**Safb, Scaffold attachment factor B1, Rattus norvegicus**

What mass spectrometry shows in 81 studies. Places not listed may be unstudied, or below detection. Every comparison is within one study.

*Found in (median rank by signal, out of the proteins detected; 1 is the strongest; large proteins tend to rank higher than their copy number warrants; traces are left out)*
• R28 cells; rank 160 of 4200 (1 study)
• INS-1 cells; rank 270 of 5000 (1 study)
• atrial cardiomyocytes; rank 400 of 4400 (1 study)
• ependymal cells; rank 200 of 1100 (1 study)
• spleen; rank 380 of 2600 (1 study)
• oligodendrocyte precursor cells; rank 460 of 3400 (1 study)
• visual cortex; rank 380 of 1900 (1 study)
• INS-1 832/13 cells; rank 530 of 3200 (1 study)
• neurointermediate lobe of pituitary; rank 840 of 7400 (2 studies, 720 to 950)
• NR8383 cells; rank 760 of 6000 (1 study)
• cortical neurons; rank 680 of 4700 (1 study)
• cardiomyocytes; rank 640 of 4000 (3 studies, 620 to 1400)
• lateral septum; rank 680 of 3800 (1 study)
• testis; rank 630 of 3000 (4 studies, 330 to 850)
• medial prefrontal cortex; rank 990 of 4500 (1 study)
• PC12 cells; rank 1000 of 3700 (2 studies, 610 to 1400)
• thymus; rank 1100 of 3800 (1 study)
• medial amygdala; rank 1100 of 4500 (1 study)
• heart primordium; rank 1400 of 7200 (1 study)
• nucleus accumbens; rank 1300 of 5900 (2 studies, 1200 to 1500)
• frontal cortex; rank 1400 of 6700 (1 study)
• cerebellum molecular layer; rank 1200 of 5100 (1 study)
• astrocytes; rank 1100 of 3700 (1 study)
• lung; rank 1300 of 5100 (3 studies, 900 to 2100)
• bone marrow mesenchymal stromal cells; rank 1600 of 7300 (1 study)
• INS-1E cells; rank 1600 of 6300 (2 studies, 820 to 2300)
• cardiomyocyte-neuron co-culture; rank 980 of 2500 (1 study)
• heart; rank 1300 of 4300 (8 studies, middle half 860 to 1800)
• heart ventricle; rank 940 of 2100 (1 study)
• glomerulus; rank 1600 of 6200 (1 study)
• muscle; rank 800 of 1400 (1 study)
• primitive heart tube; rank 1800 of 7100 (1 study)
• cerebral cortex; rank 1300 of 3900 (1 study)
• submandibular gland; rank 1500 of 4700 (1 study)
• left atrium; rank 1700 of 5600 (1 study)
• RCS cells; rank 1400 of 3400 (1 study)
• brain; rank 1400 of 3300 (7 studies, 890 to 2400)
• cerebellar white matter; rank 1800 of 4900 (1 study)
• right atrium; rank 1900 of 5700 (1 study)
• skeletal muscle; rank 1500 of 3400 (1 study)
• kidney tubules; rank 2000 of 5900 (1 study)
• liver; rank 1500 of 3500 (10 studies, middle half 1200 to 1900)
• hippocampus; rank 1800 of 4400 (9 studies, middle half 1500 to 2100)
• kidney; rank 1700 of 4000 (6 studies, 800 to 2200)
• spermatids; rank 1800 of 4200 (1 study)
• heart left ventricle; rank 1700 of 3300 (4 studies, 1200 to 2100)
• right ventricle; rank 2100 of 5300 (1 study)
• neocortex; rank 1700 of 3300 (1 study)
• spermatocytes; rank 1900 of 4300 (1 study)
• spinal cord; rank 2300 of 5500 (4 studies, 1600 to 3400)
• trigeminal ganglion; rank 2200 of 4800 (1 study)
• left ventricle; rank 2500 of 5400 (1 study)
• Sertoli cells; rank 2700 of 4400 (1 study)

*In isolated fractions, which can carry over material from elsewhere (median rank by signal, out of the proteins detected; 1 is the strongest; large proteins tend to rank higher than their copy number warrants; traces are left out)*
• INS-1E cells, nucleus; rank 580 of 9300 (1 study)
• forebrain, nucleus; rank 200 of 850 (1 study)
• cardiomyocytes, membranes and myofilaments; rank 390 of 1500 (1 study)
• spermatids, manchette; rank 480 of 1700 (1 study)
• INS-1E cells, membranes; rank 2000 of 9300 (1 study)

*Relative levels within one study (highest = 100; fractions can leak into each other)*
• left atrium 100, right atrium 78, right ventricle 68, left ventricle 47
• spleen 100, testis 84, kidney 35, lung 32, down to skeletal muscle 12
• testis 100, lung 46, kidney 34, skeletal muscle 34
• fractions of INS-1E cells: nucleus 100, membranes 13, whole 12, cytoplasm 2

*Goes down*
• morphine (10 mg/kg daily, 10 days) vs saline control — liver microsomal fraction of adult male Wistar rats — 2.3-fold (n=3)
• Tbx18 transduction vs GFP transduction — neonatal rat ventricular myocytes in culture — 1.3-fold (n=5)

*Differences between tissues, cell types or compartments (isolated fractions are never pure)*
• cytoplasm vs total lysate — Rattus norvegicus INS-1E cells — 7.8-fold lower (n=3)
• nucleus vs total lysate — Rattus norvegicus INS-1E cells — 8-fold higher (n=3)
• left atrium vs left ventricle — heart tissue of rats — 2-fold higher (n=3)
• skeletal muscle vs heart — Rattus norvegicus — 2.1-fold lower (n=8, technical repeats)
• testis vs liver, both fresh frozen — Rattus norvegicus — 3.5-fold higher (n=4)
• testis vs kidney — Rattus norvegicus — 3-fold higher (n=4)
• testis vs liver — Rattus norvegicus — 2.5-fold higher (n=3)

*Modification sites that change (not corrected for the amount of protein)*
• S246 phosphorylation (O88453): hyperosmotic stress vs untreated — differentiated rat L6 myotubes — 3.3-fold lower (n=3)
• S577 and/or S579 phosphorylation (O88453): hyperosmotic stress vs untreated — differentiated rat L6 myotubes — 7-fold lower (n=3)
• S623 phosphorylation (O88453): aripiprazole vs untreated — differentiated rat L6 myotubes — 1.6-fold higher (n=4)
• T362 phosphorylation (O88453): aripiprazole vs untreated — differentiated rat L6 myotubes — 1.5-fold higher (n=4)
• T362 phosphorylation (O88453): hyperosmotic stress vs untreated — differentiated rat L6 myotubes — 5.3-fold lower (n=3)